**f13a1b Coagulation factor XIII, A1 polypeptide b in Danio rerio**

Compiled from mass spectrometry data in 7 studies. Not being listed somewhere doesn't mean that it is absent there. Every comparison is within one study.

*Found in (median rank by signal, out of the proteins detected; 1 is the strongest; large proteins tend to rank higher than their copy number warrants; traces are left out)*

  larval trunk — #780 of 5700 (1 study)
  atrium — #800 of 5300 (1 study)
  endothelial cells — #720 of 2000 (1 study)
  ventricle — #1300 of 5000 (1 study)
  larva — #1800 of 6000 (1 study)
  heart — #820 of 1200 (1 study)
  sperm — #2200 of 4700 (1 study)
  liver — #3400 of 5200 (1 study)